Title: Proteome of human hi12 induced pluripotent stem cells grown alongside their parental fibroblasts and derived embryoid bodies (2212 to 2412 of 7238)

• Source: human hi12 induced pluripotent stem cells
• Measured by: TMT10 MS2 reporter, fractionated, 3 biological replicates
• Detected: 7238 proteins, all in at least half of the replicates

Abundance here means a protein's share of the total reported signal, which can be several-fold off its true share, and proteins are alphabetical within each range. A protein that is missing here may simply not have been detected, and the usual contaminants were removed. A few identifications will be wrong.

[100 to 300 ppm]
gene,protein name
AATF,Protein AATF
ACP1,Low molecular weight phosphotyrosine protein phosphatase
ACSL4,Long-chain-fatty-acid--CoA ligase 4
ACTR5,Actin-related protein 5
AGTPBP1,Cytosolic carboxypeptidase 1
ALDH2,"Aldehyde dehydrogenase, mitochondrial"
ALKBH5,RNA demethylase ALKBH5
ANOS1,Anosmin-1
ANP32B,Acidic leucine-rich nuclear phosphoprotein 32 family member B
ARG2,"Arginase-2, mitochondrial"
ARHGDIA,Rho GDP-dissociation inhibitor 1
ARHGEF10,Rho guanine nucleotide exchange factor 10
ARID1B,AT-rich interactive domain-containing protein 1B
ARID3A,AT-rich interactive domain-containing protein 3A
ARL3,ADP-ribosylation factor-like protein 3
ARMCX2,Armadillo repeat-containing X-linked protein 2
ASL,Argininosuccinate lyase
ASPH,Aspartyl/asparaginyl beta-hydroxylase
ATP1B1,Sodium/potassium-transporting ATPase subunit beta-1
ATP2C1,Calcium-transporting ATPase type 2C member 1
ATP6V1E1/ATP6V1E2,V-type proton ATPase subunit E 1
BAG3,BAG family molecular chaperone regulator 3
BLMH,Bleomycin hydrolase
BPNT1,"3'(2'),5'-bisphosphate nucleotidase 1"
BRAP,BRCA1-associated protein
BRD2,Bromodomain-containing protein 2
BSDC1,BSD domain-containing protein 1
BYSL,Bystin
CBL,E3 ubiquitin-protein ligase CBL
CCNB1,G2/mitotic-specific cyclin-B1
CD9,CD9 antigen
CDC40,Pre-mRNA-processing factor 17
CFAP298,Cilia- and flagella-associated protein 298
CHAF1B,Chromatin assembly factor 1 subunit B
CHMP4B,Charged multivesicular body protein 4b
CHMP5,Charged multivesicular body protein 5
CLIP2,CAP-Gly domain-containing linker protein 2
COG1,Conserved oligomeric Golgi complex subunit 1
COG6,Conserved oligomeric Golgi complex subunit 6
COL14A1,Collagen alpha-1(XIV) chain
COLGALT1,Procollagen galactosyltransferase 1
CPS1,"Carbamoyl-phosphate synthase [ammonia], mitochondrial"
CPSF7,Cleavage and polyadenylation specificity factor subunit 7
CSNK2A2,Casein kinase II subunit alpha'
CWF19L2,CWF19-like protein 2
DBNL,Drebrin-like protein
DCPS,m7GpppX diphosphatase
DCTN2,Dynactin subunit 2
DDI2,Protein DDI1 homolog 2
DDX10,Probable ATP-dependent RNA helicase DDX10
DIP2B,Disco-interacting protein 2 homolog B
DRAP1,Dr1-associated corepressor
DTNA,Dystrobrevin alpha
EEF2K,Eukaryotic elongation factor 2 kinase
EGFR,Epidermal growth factor receptor
EHD1,EH domain-containing protein 1
EMC8,ER membrane protein complex subunit 8
EMD,Emerin
EP400,E1A-binding protein p400
ERCC2,General transcription and DNA repair factor IIH helicase subunit XPD
ERP44,Endoplasmic reticulum resident protein 44
EXOC6B,Exocyst complex component 6B
EZH2,Histone-lysine N-methyltransferase EZH2
FAM118B,Protein FAM118B
FAM50A,Protein FAM50A
FHL1,Four and a half LIM domains protein 1
FHL2,Four and a half LIM domains protein 2
FKBP8,Peptidyl-prolyl cis-trans isomerase FKBP8
GAPVD1,GTPase-activating protein and VPS9 domain-containing protein 1
GLA,Alpha-galactosidase A
GNG5,Guanine nucleotide-binding protein G(I)/G(S)/G(O) subunit gamma-5
GOPC,Golgi-associated PDZ and coiled-coil motif-containing protein
GOSR1,Golgi SNAP receptor complex member 1
GPATCH1,G patch domain-containing protein 1
GPHN,Gephyrin
GRAMD1A,Protein Aster-A
GRWD1,Glutamate-rich WD repeat-containing protein 1
GSTCD,Glutathione S-transferase C-terminal domain-containing protein
GTF3C5,General transcription factor 3C polypeptide 5
GTPBP1,GTP-binding protein 1
HAUS7,HAUS augmin-like complex subunit 7
HCCS,Holocytochrome c-type synthase
HMGN5,High mobility group nucleosome-binding domain-containing protein 5
HSD17B12,Very-long-chain 3-oxoacyl-CoA reductase
IGF1R,Insulin-like growth factor 1 receptor
INPP5F,Phosphatidylinositide phosphatase SAC2
INTS9,Integrator complex subunit 9
IRF2BP1,Interferon regulatory factor 2-binding protein 1
IST1,IST1 homolog
KANK1,KN motif and ankyrin repeat domain-containing protein 1
KANK2,KN motif and ankyrin repeat domain-containing protein 2
LENG8,Leukocyte receptor cluster member 8
LIMD2,LIM domain-containing protein 2
LMCD1,LIM and cysteine-rich domains protein 1
LSM12,Protein LSM12
LZTFL1,Leucine zipper transcription factor-like protein 1
MAGT1,Dolichyl-diphosphooligosaccharide--protein glycosyltransferase subunit MAGT1
MAIP1,"m-AAA protease-interacting protein 1, mitochondrial"
MANF,Mesencephalic astrocyte-derived neurotrophic factor
MAP2K2,Dual specificity mitogen-activated protein kinase kinase 2
MAT2B,Methionine adenosyltransferase 2 subunit beta
MCTS1/MCTS2,Malignant T-cell-amplified sequence 1
ME2,"NAD-dependent malic enzyme, mitochondrial"
MED16,Mediator of RNA polymerase II transcription subunit 16
MFGE8,Lactadherin
MRPL46,Large ribosomal subunit protein mL46
MRPL9,Large ribosomal subunit protein bL9m
MTR,Methionine synthase
NCOR2,Nuclear receptor corepressor 2
NDE1,Nuclear distribution protein nudE homolog 1
NDUFB6,NADH dehydrogenase [ubiquinone] 1 beta subcomplex subunit 6
NDUFV1,"NADH dehydrogenase [ubiquinone] flavoprotein 1, mitochondrial"
NEDD1,Protein NEDD1
NIFK,MKI67 FHA domain-interacting nucleolar phosphoprotein
NOTCH2,Neurogenic locus notch homolog protein 2
NQO2,Ribosyldihydronicotinamide dehydrogenase [quinone]
ORC5,Origin recognition complex subunit 5
PAFAH1B3,Platelet-activating factor acetylhydrolase IB subunit alpha1
PAIP1,Polyadenylate-binding protein-interacting protein 1
PAIP2,Polyadenylate-binding protein-interacting protein 2
PAPOLA,Poly(A) polymerase alpha
PARP14,Protein mono-ADP-ribosyltransferase PARP14
PCYT1B,Choline-phosphate cytidylyltransferase B
PDCD2,Programmed cell death protein 2
PDE4DIP,Myomegalin
PDHX,"Pyruvate dehydrogenase protein X component, mitochondrial"
PFDN5,Prefoldin subunit 5
PFDN6,Prefoldin subunit 6
PGLS,6-phosphogluconolactonase
PHAX,Phosphorylated adapter RNA export protein
PHF5A,PHD finger-like domain-containing protein 5A
PLOD1,"Procollagen-lysine,2-oxoglutarate 5-dioxygenase 1"
PMS1,PMS1 protein homolog 1
POGLUT3,Protein O-glucosyltransferase 3
POLR3G,DNA-directed RNA polymerase III subunit RPC7
POU5F1/POU5F1B,"POU domain, class 5, transcription factor 1"
PPME1,Protein phosphatase methylesterase 1
PPP1R13L,RelA-associated inhibitor
PPP1R18,Phostensin
PPP4R2,Serine/threonine-protein phosphatase 4 regulatory subunit 2
PRC1,Protein regulator of cytokinesis 1
PSMB3,Proteasome subunit beta type-3
PSMB6,Proteasome subunit beta type-6
RAB11FIP1,Rab11 family-interacting protein 1
RANBP3,Ran-binding protein 3
RAP1B/RAP1BL,Ras-related protein Rap-1b
RARS2,"Probable arginine--tRNA ligase, mitochondrial"
RBBP5,Retinoblastoma-binding protein 5
REPS1,RalBP1-associated Eps domain-containing protein 1
RFC3,Replication factor C subunit 3
RGPD8,RANBP2-like and GRIP domain-containing protein 8
ROR1,Inactive tyrosine-protein kinase transmembrane receptor ROR1
RSBN1L,Lysine-specific demethylase RSBN1L
RSRC2,Arginine/serine-rich coiled-coil protein 2
SAMHD1,Deoxynucleoside triphosphate triphosphohydrolase SAMHD1
SAP30BP,SAP30-binding protein
SEC23A,Protein transport protein Sec23A
SEPHS1,"Selenide, water dikinase 1"
SERPINB6,Serpin B6
SFRP2,Secreted frizzled-related protein 2
SH3BGRL,Adapter SH3BGRL
SKA2,Spindle and kinetochore-associated protein 2
SLC25A11,Mitochondrial 2-oxoglutarate/malate carrier protein
SMNDC1,Survival of motor neuron-related-splicing factor 30
SNRPF,Small nuclear ribonucleoprotein F
SNX9,Sorting nexin-9
SPAST,Spastin
SRM,Spermidine synthase
SRSF11,Serine/arginine-rich splicing factor 11
STAT5A,Signal transducer and activator of transcription 5A
STRBP,Spermatid perinuclear RNA-binding protein
STX5,Syntaxin-5
SUZ12,Polycomb protein SUZ12
TAOK1,Serine/threonine-protein kinase TAO1
TK1,"Thymidine kinase, cytosolic"
TKFC,Triokinase/FMN cyclase
TM9SF3,Transmembrane 9 superfamily member 3
TMEM209,Transmembrane protein 209
TMX2,Thioredoxin-related transmembrane protein 2
TONSL,Tonsoku-like protein
TRAFD1,TRAF-type zinc finger domain-containing protein 1
TSG101,Tumor susceptibility gene 101 protein
TTC4,Tetratricopeptide repeat protein 4
UBAC1,Ubiquitin-associated domain-containing protein 1
UPF3B,Regulator of nonsense transcripts 3B
USP22,Ubiquitin carboxyl-terminal hydrolase 22
USP32,Ubiquitin carboxyl-terminal hydrolase 32
UTP11,Probable U3 small nucleolar RNA-associated protein 11
VDAC3,Non-selective voltage-gated ion channel VDAC3
VIRMA,Protein virilizer homolog
VLDLR,Very low-density lipoprotein receptor
VTA1,Vacuolar protein sorting-associated protein VTA1 homolog
WASHC4,WASH complex subunit 4
WDR18,WD repeat-containing protein 18
WDR36,WD repeat-containing protein 36
WDR46,WD repeat-containing protein 46
WEE1,Wee1-like protein kinase
YTHDF3,YTH domain-containing family protein 3
ZCCHC3,Zinc finger CCHC domain-containing protein 3
ZNF609,Zinc finger protein 609
ZSCAN10,Zinc finger and SCAN domain-containing protein 10